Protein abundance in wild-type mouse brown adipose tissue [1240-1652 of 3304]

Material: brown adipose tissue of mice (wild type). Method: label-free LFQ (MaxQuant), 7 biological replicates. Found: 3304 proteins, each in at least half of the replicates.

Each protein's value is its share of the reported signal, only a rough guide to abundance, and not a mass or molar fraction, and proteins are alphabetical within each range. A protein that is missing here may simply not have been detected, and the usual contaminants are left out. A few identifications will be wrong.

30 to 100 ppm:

| gene name | protein id | protein name |
| --- | --- | --- |
| Abce1 | P61222 | ATP-binding cassette sub-family E member 1 |
| Ablim1 | E9Q9C1 | Actin-binding LIM protein 1 |
| Ablim3 | Q69ZX8 | Actin-binding LIM protein 3 |
| Abracl | Q4KML4 | Costars family protein ABRACL |
| Actr1b | Q8R5C5 | Beta-centractin |
| Acyp1 | P56376 | Acylphosphatase-1 |
| Add1 | Q9QYC0 | Alpha-adducin |
| Agpat1 | O35083 | 1-acyl-sn-glycerol-3-phosphate acyltransferase alpha |
| Akap1 | O08715 | A-kinase anchor protein 1, mitochondrial |
| Alas1 | Q8VC19 | 5-aminolevulinate synthase, non-specific, mitochondrial |
| Aldh1a1 | P24549 | Aldehyde dehydrogenase 1A1 |
| Aldh3a2 | P47740 | Aldehyde dehydrogenase family 3 member A2 |
| Aldh7a1 | Q9DBF1 | Alpha-aminoadipic semialdehyde dehydrogenase |
| Alyref | O08583 | THO complex subunit 4 |
| Amacr | O09174 | Alpha-methylacyl-CoA racemase |
| Anp32e | P97822 | Acidic leucine-rich nuclear phosphoprotein 32 family member E |
| Anpep | P97449 | Aminopeptidase N |
| Anxa11 | P97384 | Annexin A11 |
| Anxa4 | P97429 | Annexin A4 |
| Ap1g1 | P22892 | AP-1 complex subunit gamma-1 |
| Ap1m1 | P35585 | AP-1 complex subunit mu-1 |
| Ap2m1 | P84091 | AP-2 complex subunit mu |
| Apex1 | P28352 | DNA repair nuclease/redox regulator APEX1 |
| Apoc1 | P34928 | Apolipoprotein C-I |
| Apoc3 | P33622 | Apolipoprotein C-III |
| Aqp7 | O54794 | Aquaporin-7 |
| Arf6 | P62331 | ADP-ribosylation factor 6 |
| Arl3 | Q9WUL7 | ADP-ribosylation factor-like protein 3 |
| Armc1 | Q9D7A8 | Armadillo repeat-containing protein 1 |
| Arpc5 | Q9CPW4 | Actin-related protein 2/3 complex subunit 5 |
| Art3 | Q8R2G4 | Ecto-ADP-ribosyltransferase 3 |
| Asns | Q61024 | Asparagine synthetase [glutamine-hydrolyzing] |
| Aspa | Q8R3P0 | Aspartoacylase |
| Asph | Q8BSY0 | Aspartyl/asparaginyl beta-hydroxylase |
| Atl2 | Q6PA06 | Atlastin-2 |
| Atp1b1 | P14094 | Sodium/potassium-transporting ATPase subunit beta-1 |
| Atp5mj | P56379 | ATP synthase F(0) complex subunit j, mitochondrial |
| Atp5pf | P97450 | ATP synthase peripheral stalk subunit F6, mitochondrial |
| Atp6v1d | P57746 | V-type proton ATPase subunit D |
| Atp6v1e1 | P50518 | V-type proton ATPase subunit E 1 |
| Atp6v1h | Q8BVE3 | V-type proton ATPase subunit H |
| Bcam | Q9R069 | Basal cell adhesion molecule |
| Bcs1l | Q9CZP5 | Mitochondrial chaperone BCS1 |
| Blmh | Q8R016 | Bleomycin hydrolase |
| Bola1 | Q9D8S9 | BolA-like protein 1 |
| C4b/C4a | P01029 | Complement C4-B |
| Cab39 | Q06138 | Calcium-binding protein 39 |
| Cald1 | E9QA15 | Caldesmon 1 |
| Caprin1 | Q60865 | Caprin-1 |
| Cd151 | O35566 | CD151 antigen |
| Cdc37 | Q61081 | Hsp90 co-chaperone Cdc37 |
| Cdc42bpb | Q7TT50 | Serine/threonine-protein kinase MRCK beta |
| Cdh5 | P55284 | Cadherin-5 |
| Cds2 | Q99L43 | Phosphatidate cytidylyltransferase 2 |
| Cfh | P06909 | Complement factor H |
| Chchd10 | Q2V056 | CHCH domain-containing protein |
| Chmp4b | Q9D8B3 | Charged multivesicular body protein 4b |
| Chordc1 | Q9D1P4 | Cysteine and histidine-rich domain-containing protein 1 |
| Chp1 | P61022 | Calcineurin B homologous protein 1 |
| Chpt1 | Q8C025 | Cholinephosphotransferase 1 |
| Ciapin1 | Q8WTY4 | Anamorsin |
| Ckmt2 | Q6P8J7 | Creatine kinase S-type, mitochondrial |
| Clic1 | Q9Z1Q5 | Chloride intracellular channel protein 1 |
| Clpb | Q60649 | Mitochondrial disaggregase |
| Clpx | Q9JHS4 | ATP-dependent clpX-like chaperone, mitochondrial |
| Clta | O08585 | Clathrin light chain A |
| Cmbl | Q8R1G2 | Carboxymethylenebutenolidase homolog |
| Cmc2 | Q8K199 | COX assembly mitochondrial protein 2 homolog |
| Cmpk2 | Q3U5Q7 | UMP-CMP kinase 2, mitochondrial |
| Comtd1 | Q8BIG7 | Catechol O-methyltransferase domain-containing protein 1 |
| Cope | O89079 | Coatomer subunit epsilon |
| Cops3 | O88543 | COP9 signalosome complex subunit 3 |
| Cops4 | O88544 | COP9 signalosome complex subunit 4 |
| Cops6 | O88545 | COP9 signalosome complex subunit 6 |
| Cops7a | Q9CZ04 | COP9 signalosome complex subunit 7a |
| Coro1c | Q9WUM4 | Coronin-1C |
| Cp | Q61147 | Ceruloplasmin |
| Cpne3 | Q8BT60 | Copine-3 |
| Crip1 | P63254 | Cysteine-rich protein 1 |
| Csde1 | Q91W50 | Cold shock domain-containing protein E1 |
| Csnk2a1 | Q60737 | Casein kinase II subunit alpha |
| Csnk2b | P67871 | Casein kinase II subunit beta |
| Csrp1 | P97315 | Cysteine and glycine-rich protein 1 |
| Ctbp1 | O88712 | C-terminal-binding protein 1 |
| Ctsa | P16675 | Lysosomal protective protein |
| Ctsf | Q9R013 | Cathepsin F |
| Cuta | Q9CQ89 | Protein CutA |
| Cyp27a1 | Q9DBG1 | Sterol 26-hydroxylase, mitochondrial |
| Cyp4b1 | Q64462 | Cytochrome P450 4B1 |
| Dazap1 | Q9JII5 | DAZ-associated protein 1 |
| Dctn1 | O08788 | Dynactin subunit 1 |
| Ddx1 | Q91VR5 | ATP-dependent RNA helicase DDX1 |
| Des | P31001 | Desmin |
| Dglucy | Q8BH86 | D-glutamate cyclase, mitochondrial |
| Dguok | Q9QX60 | Deoxyguanosine kinase, mitochondrial |
| Dhodh | O35435 | Dihydroorotate dehydrogenase (quinone), mitochondrial |
| Dhrs1 | Q99L04 | Dehydrogenase/reductase SDR family member 1 |
| Dnm2 | P39054 | Dynamin-2 |
| Dpt | Q9QZZ6 | Dermatopontin |
| Dync1i2 | O88487 | Cytoplasmic dynein 1 intermediate chain 2 |
| Dynlrb1 | P62627 | Dynein light chain roadblock-type 1 |
| Ebp | P70245 | 3-beta-hydroxysteroid-Delta(8),Delta(7)-isomerase |
| Ecsit | Q9QZH6 | Evolutionarily conserved signaling intermediate in Toll pathway, mitochondrial |
| Eif1ax | Q8BMJ3 | Eukaryotic translation initiation factor 1A, X-chromosomal |
| Eif3c | Q8R1B4 | Eukaryotic translation initiation factor 3 subunit C |
| Eif3d | O70194 | Eukaryotic translation initiation factor 3 subunit D |
| Eif3e | P60229 | Eukaryotic translation initiation factor 3 subunit E |
| Eif3i | Q9QZD9 | Eukaryotic translation initiation factor 3 subunit I |
| Eif3k | Q9DBZ5 | Eukaryotic translation initiation factor 3 subunit K |
| Eif3m | Q99JX4 | Eukaryotic translation initiation factor 3 subunit M |
| Eif4g1 | Q6NZJ6 | Eukaryotic translation initiation factor 4 gamma 1 |
| Eif5 | P59325 | Eukaryotic translation initiation factor 5 |
| Eif6 | O55135 | Eukaryotic translation initiation factor 6 |
| Eloc | P83940 | Elongin-C |
| Emc1 | Q8C7X2 | ER membrane protein complex subunit 1 |
| Emc7 | Q9EP72 | Endoplasmic reticulum membrane protein complex subunit 7 |
| Emc8 | O70378 | ER membrane protein complex subunit 8 |
| Epb41 | P48193 | Protein 4.1 |
| Eppk1 | Q8R0W0 | Epiplakin |
| Eprs1 | Q8CGC7 | Bifunctional glutamate/proline--tRNA ligase |
| Erap1 | Q9EQH2 | Endoplasmic reticulum aminopeptidase 1 |
| Ergic1 | Q9DC16 | Endoplasmic reticulum-Golgi intermediate compartment protein 1 |
| Erp29 | P57759 | Endoplasmic reticulum resident protein 29 |
| Etf1 | Q8BWY3 | Eukaryotic peptide chain release factor subunit 1 |
| Ethe1 | Q9DCM0 | Persulfide dioxygenase ETHE1, mitochondrial |
| Farsa | Q8C0C7 | Phenylalanine--tRNA ligase alpha subunit |
| Farsb | Q9WUA2 | Phenylalanine--tRNA ligase beta subunit |
| Fbl | P35550 | rRNA 2'-O-methyltransferase fibrillarin |
| Fbn1 | Q61554 | Fibrillin-1 |
| Fcgrt | Q61559 | IgG receptor FcRn large subunit p51 |
| Fdxr | Q61578 | NADPH:adrenodoxin oxidoreductase, mitochondrial |
| Fech | P22315 | Ferrochelatase, mitochondrial |
| Fkbp4 | P30416 | Peptidyl-prolyl cis-trans isomerase FKBP4 |
| Flad1 | Q8R123 | FAD synthase |
| Fscn1 | Q61553 | Fascin |
| Fth1 | P09528 | Ferritin heavy chain |
| Ftl1 | P29391 | Ferritin light chain 1 |
| Fxn | O35943 | Frataxin, mitochondrial |
| G3bp1 | P97855 | Ras GTPase-activating protein-binding protein 1 |
| Gadd45gip1 | Q9CR59 | Large ribosomal subunit protein mL64 |
| Gale | Q8R059 | UDP-glucose 4-epimerase |
| Gart | Q64737 | Trifunctional purine biosynthetic protein adenosine-3 |
| Gbp2 | Q9Z0E6 | Guanylate-binding protein 2 |
| Gda | Q9R111 | Guanine deaminase |
| Ghitm | Q91VC9 | Growth hormone-inducible transmembrane protein |
| Gja1 | P23242 | Gap junction alpha-1 protein |
| Glrx | Q9QUH0 | Glutaredoxin-1 |
| Gm56451 | A0A338P6I9 | Predicted gene, 56451 |
| Gmfb | Q9CQI3 | Glia maturation factor beta |
| Gna13 | P27601 | Guanine nucleotide-binding protein subunit alpha-13 |
| Gnao1 | P18872 | Guanine nucleotide-binding protein G(o) subunit alpha |
| Gnaq | P21279 | Guanine nucleotide-binding protein G(q) subunit alpha |
| Gpat4 | Q8K2C8 | Glycerol-3-phosphate acyltransferase 4 |
| Gsr | P47791 | Glutathione reductase, mitochondrial |
| Gss | P51855 | Glutathione synthetase |
| Gstm5 | P48774 | Glutathione S-transferase Mu 5 |
| Gstt1 | Q64471 | Glutathione S-transferase theta-1 |
| Gys2 | Q8VCB3 | Glycogen [starch] synthase, liver |
| H6pd | Q8CFX1 | GDH/6PGL endoplasmic bifunctional protein |
| Hars1 | Q61035 | Histidine--tRNA ligase, cytoplasmic |
| Hdhd5 | Q91WM2 | Haloacid dehalogenase-like hydrolase domain-containing 5 |
| Hdlbp | Q8VDJ3 | Vigilin |
| Hint3 | Q9CPS6 | Adenosine 5'-monophosphoramidase HINT3 |
| Hnrnpa0 | Q9CX86 | Heterogeneous nuclear ribonucleoprotein A0 |
| Hnrnpr | Q8VHM5 | Heterogeneous nuclear ribonucleoprotein Q |
| Hnrnpul2 | Q00PI9 | Heterogeneous nuclear ribonucleoprotein U-like protein 2 |
| Hp1bp3 | Q3TEA8 | Heterochromatin protein 1-binding protein 3 |
| Hsd17b11 | Q9EQ06 | Estradiol 17-beta-dehydrogenase 11 |
| Hspa4l | P48722 | Heat shock 70 kDa protein 4L |
| Hspb6 | Q5EBG6 | Heat shock protein beta-6 |
| Htra2 | Q9JIY5 | Serine protease HTRA2, mitochondrial |
| Iah1 | Q9DB29 | Isoamyl acetate-hydrolyzing esterase 1 homolog |
| Iba57 | Q8CAK1 | Iron-sulfur cluster assembly factor IBA57, mitochondrial |
| Ide | Q9JHR7 | Insulin-degrading enzyme |
| Inmt | P40936 | Indolethylamine N-methyltransferase |
| Inpp1 | P49442 | Inositol polyphosphate 1-phosphatase |
| Ipo7 | Q9EPL8 | Importin-7 |
| Iqgap1 | Q9JKF1 | Ras GTPase-activating-like protein IQGAP1 |
| Isca1 | Q9D924 | Iron-sulfur cluster assembly 1 homolog, mitochondrial |
| Isca2 | Q9DCB8 | Iron-sulfur cluster assembly 2 homolog, mitochondrial |
| Itga1 | Q3V3R4 | Integrin alpha-1 |
| Itga7 | Q61738 | Integrin alpha-7 |
| Itpr2 | Q9Z329 | Inositol 1,4,5-trisphosphate-gated calcium channel ITPR2 |
| Jup | Q02257 | Junction plakoglobin |
| Kctd12 | Q6WVG3 | BTB/POZ domain-containing protein KCTD12 |
| Khsrp | Q3U0V1 | Far upstream element-binding protein 2 |
| Kyat1 | Q8BTY1 | Kynurenine--oxoglutarate transaminase 1 |
| L3hypdh | Q9CXA2 | Trans-L-3-hydroxyproline dehydratase |
| Lamtor1 | Q9CQ22 | Ragulator complex protein LAMTOR1 |
| Lamtor3 | O88653 | Ragulator complex protein LAMTOR3 |
| Lamtor5 | Q9D1L9 | Ragulator complex protein LAMTOR5 |
| Lancl1 | O89112 | Glutathione S-transferase LANCL1 |
| Lcp1 | Q61233 | Plastin-2 |
| Lgals12 | Q91VD1 | Galectin-12 |
| Lgals3 | P16110 | Galectin-3 |
| Lmnb2 | P21619 | Lamin-B2 |
| Lypla2 | Q9WTL7 | Acyl-protein thioesterase 2 |
| M6pr | P24668 | Cation-dependent mannose-6-phosphate receptor |
| Maoa | Q64133 | Amine oxidase [flavin-containing] A |
| Map2k1 | P31938 | Dual specificity mitogen-activated protein kinase kinase 1 |
| Map4 | P27546 | Microtubule-associated protein 4 |
| Mapk1 | P63085 | Mitogen-activated protein kinase 1 |
| Marcks | P26645 | Myristoylated alanine-rich C-kinase substrate |
| Mars1 | Q68FL6 | Methionine--tRNA ligase, cytoplasmic |
| Mcat | Q8R3F5 | Malonyl-CoA-acyl carrier protein transacylase, mitochondrial |
| Mcfd2 | Q8K5B2 | Multiple coagulation factor deficiency protein 2 homolog |
| Mcts1 | Q9DB27 | Malignant T-cell-amplified sequence 1 |
| Mcur1 | Q9CXD6 | Mitochondrial calcium uniporter regulator 1 |
| Memo1 | Q91VH6 | Protein MEMO1 |
| Metap2 | O08663 | Methionine aminopeptidase 2 |
| Mfn2 | Q80U63 | Mitofusin-2 |
| Miga2 | Q8BK03 | Mitoguardin 2 |
| Mlec | Q6ZQI3 | Malectin |
| Mmgt1 | Q8K273 | ER membrane protein complex subunit 5 |
| Mpst | Q99J99 | 3-mercaptopyruvate sulfurtransferase |
| Mpz | P27573 | Myelin protein P0 |
| Mrpl1 | Q99N96 | Large ribosomal subunit protein uL1m |
| Mrpl11 | Q9CQF0 | Large ribosomal subunit protein uL11m |
| Mrpl14 | Q9D1I6 | Large ribosomal subunit protein uL14m |
| Mrpl16 | Q99N93 | Large ribosomal subunit protein uL16m |
| Mrpl19 | Q9D338 | Large ribosomal subunit protein bL19m |
| Mrpl2 | Q9D773 | Large ribosomal subunit protein uL2m |
| Mrpl22 | Q8BU88 | Large ribosomal subunit protein uL22m |
| Mrpl23 | O35972 | Large ribosomal subunit protein uL23m |
| Mrpl27 | Q99N92 | Large ribosomal subunit protein bL27m |
| Mrpl28 | Q9D1B9 | Large ribosomal subunit protein bL28m |
| Mrpl38 | Q8K2M0 | Large ribosomal subunit protein mL38 |
| Mrpl39 | Q9JKF7 | Large ribosomal subunit protein mL39 |
| Mrpl40 | Q9Z2Q5 | Large ribosomal subunit protein mL40 |
| Mrpl44 | Q9CY73 | Large ribosomal subunit protein mL44 |
| Mrpl45 | Q9D0Q7 | Large ribosomal subunit protein mL45 |
| Mrpl46 | Q9EQI8 | Large ribosomal subunit protein mL46 |
| Mrpl47 | Q8K2Y7 | Large ribosomal subunit protein uL29m |
| Mrpl49 | Q9CQ40 | Large ribosomal subunit protein mL49 |
| Mrpl50 | Q8VDT9 | Large ribosomal subunit protein mL50 |
| Mrpl53 | Q9D1H8 | Large ribosomal subunit protein mL53 |
| Mrpl9 | Q99N94 | Large ribosomal subunit protein bL9m |
| Mrps10 | Q80ZK0 | Small ribosomal subunit protein uS10m |
| Mrps14 | Q9CR88 | Small ribosomal subunit protein uS14m |
| Mrps2 | Q924T2 | Small ribosomal subunit protein uS2m |
| Mrps22 | Q9CXW2 | Small ribosomal subunit protein mS22 |
| Mrps23 | Q8VE22 | Small ribosomal subunit protein mS23 |
| Mrps28 | Q9CY16 | Small ribosomal subunit protein bS1m |
| Mrps30 | Q9D0G0 | Large ribosomal subunit protein mL65 |
| Mrps31 | Q61733 | Small ribosomal subunit protein mS31 |
| Mrps34 | Q9JIK9 | Small ribosomal subunit protein mS34 |
| Mrps35 | Q8BJZ4 | Small ribosomal subunit protein mS35 |
| Mrps5 | Q99N87 | Small ribosomal subunit protein uS5m |
| Mrps6 | P58064 | Small ribosomal subunit protein bS6m |
| Mrps7 | Q80X85 | Small ribosomal subunit protein uS7m |
| Mrps9 | Q9D7N3 | Small ribosomal subunit protein uS9m |
| Mtap | Q9CQ65 | S-methyl-5'-thioadenosine phosphorylase |
| Mtfr1l | Q9CWE0 | Mitochondrial fission regulator 1-like |
| Mtres1 | Q9CQF4 | Mitochondrial transcription rescue factor 1 |
| Mvp | Q3THX5 | Major vault protein |
| Mycbp | Q9EQS3 | c-Myc-binding protein |
| Mydgf | Q9CPT4 | Myeloid-derived growth factor |
| Myoz1 | Q9JK37 | Myozenin-1 |
| Nadk2 | Q8C5H8 | NAD kinase 2, mitochondrial |
| Nap1l1 | P28656 | Nucleosome assembly protein 1-like 1 |
| Napa | Q9DB05 | Alpha-soluble NSF attachment protein |
| Naprt | Q8CC86 | Nicotinate phosphoribosyltransferase |
| Nckap1 | P28660 | Nck-associated protein 1 |
| Ndufaf1 | Q9CWX2 | Complex I intermediate-associated protein 30, mitochondrial |
| Neb | A0A571BF46 | Nebulin |
| Nedd4 | P46935 | E3 ubiquitin-protein ligase NEDD4 |
| Nfs1 | Q9Z1J3 | Cysteine desulfurase |
| Nherf2 | Q9JHL1 | Na(+)/H(+) exchange regulatory cofactor NHE-RF2 |
| Nipsnap3b | Q9CQE1 | Protein NipSnap homolog 3B |
| Npepl1 | Q6NSR8 | Probable aminopeptidase NPEPL1 |
| Nptn | P97300 | Neuroplastin |
| Nqo2 | Q9JI75 | Ribosyldihydronicotinamide dehydrogenase [quinone] |
| Nsdhl | Q9R1J0 | Sterol-4-alpha-carboxylate 3-dehydrogenase, decarboxylating |
| Nsf | P46460 | Vesicle-fusing ATPase |
| Nsfl1c | Q9CZ44 | NSFL1 cofactor p47 |
| Otub1 | Q7TQI3 | Ubiquitin thioesterase OTUB1 |
| Oxld1 | Q9CR10 | Oxidoreductase-like domain-containing protein 1 |
| Oxsm | Q9D404 | 3-oxoacyl-[acyl-carrier-protein] synthase, mitochondrial |
| Pabpc4 | Q6PHQ9 | Polyadenylate-binding protein |
| Pafah1b1 | P63005 | Platelet-activating factor acetylhydrolase IB subunit beta |
| Paics | Q9DCL9 | Bifunctional phosphoribosylaminoimidazole carboxylase/phosphoribosylaminoimidazole succinocarboxamide synthetase |
| Pakap | O54931 | PALM2-AKAP2 fusion protein |
| Palmd | Q9JHU2 | Palmdelphin |
| Parva | Q9EPC1 | Alpha-parvin |
| Pcbd2 | Q9CZL5 | Pterin-4-alpha-carbinolamine dehydratase 2 |
| Pdcd5 | P56812 | Programmed cell death protein 5 |
| Pdcd6ip | Q9WU78 | Programmed cell death 6-interacting protein |
| Pde2a | Q922S4 | cGMP-dependent 3',5'-cyclic phosphodiesterase |
| Pdp2 | Q504M2 | [Pyruvate dehydrogenase [acetyl-transferring]]-phosphatase 2, mitochondrial |
| Pgrmc2 | Q80UU9 | Membrane-associated progesterone receptor component 2 |
| Phgdh | Q61753 | D-3-phosphoglycerate dehydrogenase |
| Phospho1 | Q8R2H9 | Phosphoethanolamine/phosphocholine phosphatase |
| Picalm | Q7M6Y3 | Phosphatidylinositol-binding clathrin assembly protein |
| Pitpna | P53810 | Phosphatidylinositol transfer protein alpha isoform |
| Pitpnb | P53811 | Phosphatidylinositol transfer protein beta isoform |
| Pitrm1 | Q8K411 | Presequence protease, mitochondrial |
| Plin3 | Q9DBG5 | Perilipin-3 |
| Pmpcb | Q9CXT8 | Mitochondrial-processing peptidase subunit beta |
| Pnkd | A0A0R4J1J1 | Paroxysmal nonkinesiogenic dyskinesia |
| Pnpt1 | Q8K1R3 | Polyribonucleotide nucleotidyltransferase 1, mitochondrial |
| Ppid | Q9CR16 | Peptidyl-prolyl cis-trans isomerase D |
| Ppm1a | P49443 | Protein phosphatase 1A |
| Ppm1b | P36993 | Protein phosphatase 1B |
| Ppp1cb | P62141 | Serine/threonine-protein phosphatase PP1-beta catalytic subunit |
| Ppp1r12b | Q8BG95 | Protein phosphatase 1 regulatory subunit 12B |
| Ppp1r2 | Q9DCL8 | Protein phosphatase inhibitor 2 |
| Ppp2r1b | Q7TNP2 | Serine/threonine-protein phosphatase 2A 65 kDa regulatory subunit A beta isoform |
| Ppp2r2a | Q6P1F6 | Serine/threonine-protein phosphatase 2A 55 kDa regulatory subunit B alpha isoform |
| Ppp3r1 | Q63810 | Calcineurin subunit B type 1 |
| Prkab1 | Q9R078 | 5'-AMP-activated protein kinase subunit beta-1 |
| Prkacb | P68181 | cAMP-dependent protein kinase catalytic subunit beta |
| Prkag1 | O54950 | 5'-AMP-activated protein kinase subunit gamma-1 |
| Prkar1a | Q9DBC7 | cAMP-dependent protein kinase type I-alpha regulatory subunit |
| Prodh | Q9WU79 | Proline dehydrogenase 1, mitochondrial |
| Prpf19 | Q99KP6 | Pre-mRNA-processing factor 19 |
| Psmd5 | Q8BJY1 | 26S proteasome non-ATPase regulatory subunit 5 |
| Psmd8 | Q9CX56 | 26S proteasome non-ATPase regulatory subunit 8 |
| Pura | P42669 | Transcriptional activator protein Pur-alpha |
| Purb | O35295 | Transcriptional regulator protein Pur-beta |
| Pycr3 | Q9DCC4 | Pyrroline-5-carboxylate reductase 3 |
| Pyurf | Q9D1C3 | Protein preY, mitochondrial |
| Qki | Q9QYS9 | KH domain-containing RNA-binding protein QKI |
| QNG1 | G3X8U3 | Queuosine 5'-phosphate N-glycosylase/hydrolase |
| Rab21 | P35282 | Ras-related protein Rab-21 |
| Rab35 | Q6PHN9 | Ras-related protein Rab-35 |
| Rab5a | Q9CQD1 | Ras-related protein Rab-5A |
| Rab5b | P61021 | Ras-related protein Rab-5B |
| Rab8a | P55258 | Ras-related protein Rab-8A |
| Rad23a | P54726 | UV excision repair protein RAD23 homolog A |
| Ralb | Q9JIW9 | Ras-related protein Ral-B |
| Rap1a | P62835 | Ras-related protein Rap-1A |
| Rars1 | Q9D0I9 | Arginine--tRNA ligase, cytoplasmic |
| Rbbp4 | Q60972 | Histone-binding protein RBBP4 |
| Rhog | P84096 | Rho-related GTP-binding protein RhoG |
| Rhot1 | Q8BG51 | Mitochondrial Rho GTPase 1 |
| Rmnd1 | Q8CI78 | Required for meiotic nuclear division protein 1 homolog |
| Rnpep | Q8VCT3 | Aminopeptidase B |
| Rpe | Q8VEE0 | Ribulose-phosphate 3-epimerase |
| Rragc | Q99K70 | Ras-related GTP-binding protein C |
| Rtcb | Q99LF4 | RNA-splicing ligase RtcB homolog |
| RTRAF | Q9CQE8 | RNA transcription, translation and transport factor protein |
| Scfd1 | Q8BRF7 | Sec1 family domain-containing protein 1 |
| Sco2 | Q8VCL2 | Protein SCO2 homolog, mitochondrial |
| Scpep1 | Q920A5 | Retinoid-inducible serine carboxypeptidase |
| Sdsl | Q8R238 | Serine dehydratase-like |
| Sec13 | Q9D1M0 | Protein SEC13 homolog |
| Sec22b | O08547 | Vesicle-trafficking protein SEC22b |
| Sec61a1 | P61620 | Protein transport protein Sec61 subunit alpha isoform 1 |
| Sephs2 | P97364 | Selenide, water dikinase 2 |
| Septin11 | Q8C1B7 | Septin-11 |
| Serpinb6 | Q60854 | Serpin B6 |
| Sgcd | P82347 | Delta-sarcoglycan |
| Sh3glb2 | Q8R3V5 | Endophilin-B2 |
| Shmt1 | P50431 | Serine hydroxymethyltransferase, cytosolic |
| Sirt2 | Q8VDQ8 | NAD-dependent protein deacetylase sirtuin-2 |
| Slc1a3 | P56564 | Excitatory amino acid transporter 1 |
| Slc25a10 | Q9QZD8 | Mitochondrial dicarboxylate carrier |
| Slc25a32 | Q8BMG8 | Solute carrier family 25 member 32 |
| Slc27a2 | O35488 | Long-chain fatty acid transport protein 2 |
| Slc36a2 | Q8BHK3 | Proton-coupled amino acid transporter 2 |
| Slc4a4 | O88343 | Electrogenic sodium bicarbonate cotransporter 1 |
| Snrpb/Snrpn | P27048 | Small nuclear ribonucleoprotein-associated protein B |
| Snrpd2 | P62317 | Small nuclear ribonucleoprotein Sm D2 |
| Snrpe | P62305 | Small nuclear ribonucleoprotein E |
| Snrpf | P62307 | Small nuclear ribonucleoprotein F |
| Sntb2 | Q61235 | Beta-2-syntrophin |
| Snu13 | Q9D0T1 | NHP2-like protein 1 |
| Spag9 | Q58A65 | C-Jun-amino-terminal kinase-interacting protein 4 |
| Spta1 | P08032 | Spectrin alpha chain, erythrocytic 1 |
| Sqor | Q9R112 | Sulfide:quinone oxidoreductase, mitochondrial |
| Srsf4 | Q8VE97 | Serine/arginine-rich splicing factor 4 |
| Srsf7 | Q8BL97 | Serine/arginine-rich splicing factor 7 |
| Ssb | P32067 | Lupus La protein homolog |
| Ssr1 | Q9CY50 | Translocon-associated protein subunit alpha |
| Ssr4 | Q62186 | Translocon-associated protein subunit delta |
| Stx18 | Q8VDS8 | Syntaxin-18 |
| Sugt1 | Q9CX34 | Protein SGT1 homolog |
| Surf4 | Q64310 | Surfeit locus protein 4 |
| Timm17b | Q9Z0V7 | Mitochondrial import inner membrane translocase subunit Tim17-B |
| Timm21 | Q8CCM6 | Mitochondrial import inner membrane translocase subunit Tim21 |
| Timm29 | Q8BGX2 | Mitochondrial import inner membrane translocase subunit Tim29 |
| Timm8b | P62077 | Mitochondrial import inner membrane translocase subunit Tim8 B |
| Tmed9 | Q99KF1 | Transmembrane emp24 domain-containing protein 9 |
| Tmem120b | Q3TA38 | Transmembrane protein 120B |
| Tmem126a | Q9D8Y1 | Transmembrane protein 126A |
| Tmem126b | Q9D1R1 | Complex I assembly factor TMEM126B, mitochondrial |
| Tmem186 | Q9CR76 | Transmembrane protein 186 |
| Tmem33 | Q9CR67 | Transmembrane protein 33 |
| Tmem65 | Q4VAE3 | Transmembrane protein 65 |
| Tmem70 | Q921N7 | Transmembrane protein 70, mitochondrial |
| Tmod3 | Q9JHJ0 | Tropomodulin-3 |
| Tpp1 | O89023 | Tripeptidyl-peptidase 1 |
| Tra2b | P62996 | Transformer-2 protein homolog beta |
| Trnt1 | Q8K1J6 | CCA tRNA nucleotidyltransferase 1, mitochondrial |
| Tubb3 | Q9ERD7 | Tubulin beta-3 chain |
| Tubb6 | Q922F4 | Tubulin beta-6 chain |
| Txndc12 | Q9CQU0 | Thioredoxin domain-containing protein 12 |
| Txndc17 | Q9CQM5 | Thioredoxin domain-containing protein 17 |
| Txnip | Q8BG60 | Thioredoxin-interacting protein |
| U2af1 | Q9D883 | Splicing factor U2AF 35 kDa subunit |
| U2af2 | P26369 | Splicing factor U2AF 65 kDa subunit |
| Ube2k | P61087 | Ubiquitin-conjugating enzyme E2 K |
| Ube2m | P61082 | NEDD8-conjugating enzyme Ubc12 |
| Ubxn1 | Q922Y1 | UBX domain-containing protein 1 |
| Uchl3/Uchl4 | Q9JKB1 | Ubiquitin carboxyl-terminal hydrolase isozyme L3 |
| Uck1 | P52623 | Uridine-cytidine kinase 1 |
| Ufm1 | P61961 | Ubiquitin-fold modifier 1 |
| Uggt1 | Q6P5E4 | UDP-glucose:glycoprotein glucosyltransferase 1 |
| Usp14 | Q9JMA1 | Ubiquitin carboxyl-terminal hydrolase 14 |
| Vwa5a | Q99KC8 | von Willebrand factor A domain-containing protein 5A |
| Yars1 | Q91WQ3 | Tyrosine--tRNA ligase, cytoplasmic |
| Ybx3 | Q9JKB3 | Y-box-binding protein 3 |
| Yes1 | Q04736 | Tyrosine-protein kinase Yes |